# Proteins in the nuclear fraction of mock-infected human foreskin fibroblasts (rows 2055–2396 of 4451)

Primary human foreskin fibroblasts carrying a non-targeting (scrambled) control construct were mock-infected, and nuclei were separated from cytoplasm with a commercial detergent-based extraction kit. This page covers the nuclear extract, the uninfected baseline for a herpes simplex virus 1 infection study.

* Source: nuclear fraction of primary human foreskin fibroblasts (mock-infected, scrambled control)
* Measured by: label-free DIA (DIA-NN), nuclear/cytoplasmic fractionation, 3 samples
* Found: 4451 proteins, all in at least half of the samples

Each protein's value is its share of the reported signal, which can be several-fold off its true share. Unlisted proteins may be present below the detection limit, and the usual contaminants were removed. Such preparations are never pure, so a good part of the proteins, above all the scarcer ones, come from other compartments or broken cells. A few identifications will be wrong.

rank	symbol	abundance (ppm)
2055	CDH2	21
2056	CDK19	21
2057	NOSIP	21
2058	LSM14A	21
2059	SYNPO2	21
2060	MRGBP	21
2061	ZC3H4	21
2062	AIMP1	21
2063	NUCB1	21
2064	ARL8A/ARL8B	20
2065	SLC38A10	20
2066	AGO2	20
2067	PCM1	20
2068	PALS2	20
2069	CELF2	20
2070	NAP1L4	20
2071	PHC2	20
2072	RAB13	20
2073	CD274	20
2074	TAF3	20
2075	FASTKD2	20
2076	CHD2	20
2077	KIF5B	20
2078	INPP5A	20
2079	HDAC3	20
2080	POTEKP	20
2081	EP300/CREBBP	20
2082	SSB	20
2083	SLC25A13	20
2084	ATP5PB	20
2085	BRD7	20
2086	AFG3L2	20
2087	MAGED2	20
2088	TWF2	20
2089	AHCY	20
2090	TXNL4A	20
2091	RNPC3	20
2092	TAF8	20
2093	TUBB2A/TUBB2B	20
2094	NKAP	20
2095	TBCK	20
2096	KRT8	20
2097	CLDND1	20
2098	NME2P1/NME2	20
2099	COPS4	20
2100	HEG1	20
2101	CSE1L	20
2102	DNAJB6	20
2103	VPS35	20
2104	INF2	20
2105	ANXA11	20
2106	POM121	20
2107	PCID2	20
2108	PIGG	20
2109	EMILIN1	20
2110	CD58	20
2111	PSAT1	20
2112	G3BP2	20
2113	HLA-B	20
2114	TMTC3	20
2115	TAF4	20
2116	ABHD16A	20
2117	PEAK1	20
2118	NDUFB3	20
2119	DHX16	20
2120	PGD	20
2121	MRPS5	20
2122	BAZ1A	20
2123	PARK7	20
2124	GOSR1	20
2125	B2M	20
2126	SCD	20
2127	TAF9/TAF9B	20
2128	UBE2N	20
2129	PALLD	20
2130	STX4	20
2131	ARHGAP22	20
2132	TAP2	20
2133	TMEM256	19
2134	AZGP1	19
2135	CHSY1	19
2136	SEC62	19
2137	CSNK2A2	19
2138	FERMT2	19
2139	RAB3B	19
2140	UBTD1	19
2141	ATXN2L	19
2142	PTPN13	19
2143	ITGAV	19
2144	EXTL2	19
2145	TENT4B	19
2146	EMC4	19
2147	SYNE2	19
2148	SLC30A1	19
2149	NCAPH	19
2150	RPS29	19
2151	NABP1	19
2152	TERF2	19
2153	CIC	19
2154	ADA	19
2155	KMT2D	19
2156	DNAH8	19
2157	TAF2	19
2158	MMTAG2	19
2159	MXRA8	19
2160	AKAP8L	19
2161	RRAGC	19
2162	GTF3C2	19
2163	RRAGB/RRAGA	19
2164	HMGA2	19
2165	CNTNAP1	19
2166	MAP7D3	19
2167	GLT8D1	19
2168	HSD17B12	19
2169	CNN2	19
2170	ILK	19
2171	AKR1B1	19
2172	RTRAF	19
2173	UGDH	19
2174	NUFIP2	19
2175	GNAZ	19
2176	RASA3	19
2177	LPP	19
2178	PRRC2C	19
2179	TMEM167A	19
2180	PLK1	19
2181	MTDH	19
2182	STAT1	19
2183	KARS1	19
2184	COLEC12	19
2185	ZNF318	19
2186	SLC25A20	19
2187	ZNF687	19
2188	EHD3	19
2189	ZEB1	19
2190	EPN2	19
2191	ZBTB20	19
2192	PEX3	19
2193	APOBEC3B	19
2194	UBE2G2	19
2195	STARD3	19
2196	PDIA4	19
2197	SRPK2	19
2198	PRDX2	19
2199	MBIP	19
2200	COL3A1	18
2201	RAB5A	18
2202	GTF3C3	18
2203	MAP1A	18
2204	HGS	18
2205	LYAR	18
2206	SH3BP4	18
2207	FKBP9	18
2208	EPDR1	18
2209	ZCCHC9	18
2210	HSPA4	18
2211	CDC37	18
2212	MPZL1	18
2213	TAF9B	18
2214	SLC12A4	18
2215	TAF1	18
2216	ABLIM3	18
2217	SLC25A4	18
2218	PSME1	18
2219	DDX55	18
2220	SDE2	18
2221	NSMCE4A	18
2222	CUL1	18
2223	S100A13	18
2224	APMAP	18
2225	TNS2	18
2226	IFI16	18
2227	GOLT1B	18
2228	TENT2	18
2229	PHRF1	18
2230	APOBEC3C	18
2231	CCDC9	18
2232	KCTD18	18
2233	RHOG	18
2234	FRG1	18
2235	C1GALT1C1	18
2236	PDLIM1	18
2237	PHF20L1	18
2238	ATP5F1C	18
2239	GULP1	18
2240	INCENP	18
2241	WDR70	18
2242	PIP4P2	18
2243	MYO5C/MYO5A	18
2244	GALNT7	18
2245	IWS1	18
2246	ABCE1	18
2247	NUMB	18
2248	MT-ND4	18
2249	FKBP3	18
2250	MAP4K4	18
2251	NDUFA12	18
2252	TSR1	18
2253	DNAJB14	18
2254	ADAM33	18
2255	SSH1	18
2256	SLC7A5	18
2257	CLIP1	18
2258	WBP2	18
2259	KDM6A	18
2260	TMEM63B	18
2261	ZDHHC13	18
2262	GEMIN4	18
2263	STEAP2	18
2264	TOM1	18
2265	C6orf120	18
2266	ZDHHC17	18
2267	RAB18	18
2268	MYO10	18
2269	NME2	18
2270	AAK1	18
2271	ITPRIPL2	18
2272	NMNAT1	18
2273	CS	18
2274	KANK1	18
2275	GPD2	17
2276	BUD13	17
2277	ARHGEF2	17
2278	FUS	17
2279	MCTS1	17
2280	NACA	17
2281	HDGFL2	17
2282	PGRMC2	17
2283	BAP1	17
2284	TBC1D8B	17
2285	EHHADH	17
2286	VAV2	17
2287	TAP1	17
2288	NEDD8	17
2289	COPS2	17
2290	CDK2AP1	17
2291	GPX1	17
2292	PTPN1	17
2293	PUF60	17
2294	FILIP1L	17
2295	SATB2	17
2296	P3H3	17
2297	ADGRA2	17
2298	PCMT1	17
2299	EEF1E1	17
2300	GPS1	17
2301	MRPL43	17
2302	GYG1	17
2303	SUGT1	17
2304	VPS52	17
2305	TRAPPC8	17
2306	UQCRB	17
2307	TRIP12	17
2308	CFAP20	17
2309	NDUFB5	17
2310	TMEM35A	17
2311	NEFL	17
2312	SUCLA2	17
2313	SDF4	17
2314	CRYAB	17
2315	ATP9A	17
2316	AP3B1	17
2317	ENAH	17
2318	UTP23	17
2319	BAG6	17
2320	STRAP	17
2321	ETFB	17
2322	IPO7	17
2323	HDGFL3	17
2324	GNA12	17
2325	RSPRY1	17
2326	TOM1L2	17
2327	NDUFS4	17
2328	SET	17
2329	RHOA	17
2330	SERPINB6	17
2331	BLM	17
2332	IMPDH2	17
2333	CAD	17
2334	CHIC2	17
2335	ITGA2	17
2336	ATP2B1	17
2337	COPZ1	17
2338	LAP3	17
2339	CAPN1	17
2340	SLC52A2	17
2341	UBR4	17
2342	METAP1	17
2343	ECE1	17
2344	USP5	17
2345	NSDHL	16
2346	RNPEP	16
2347	ALKBH5	16
2348	ERCC2	16
2349	FBLN2	16
2350	AK1	16
2351	CTDSP1	16
2352	SAMD1	16
2353	MED27	16
2354	ORC1	16
2355	SRPRB	16
2356	CSNK1E	16
2357	BRWD1	16
2358	TSG101	16
2359	SCO1	16
2360	UBAP2L	16
2361	KAT6A	16
2362	SIPA1L3	16
2363	POP7	16
2364	RPL22L1	16
2365	RPA2	16
2366	FRMPD3	16
2367	CDH11	16
2368	EXT1	16
2369	NOL12	16
2370	RANBP10	16
2371	MDH2	16
2372	CENPF	16
2373	FHL1	16
2374	RACGAP1	16
2375	DR1	16
2376	ENG	16
2377	ANAPC5	16
2378	WDFY1	16
2379	NUFIP1	16
2380	RAP2C	16
2381	ELOB	16
2382	FHL2	16
2383	MED31	16
2384	KDM1B	16
2385	GALNT16	16
2386	MLPH	16
2387	EXD2	16
2388	CACTIN	16
2389	PTRH1	16
2390	AUP1	16
2391	TSPAN9	16
2392	ABI1	16
2393	HSPH1	16
2394	WAPL	16
2395	STEAP1B/STEAP1	16
2396	CBR1	16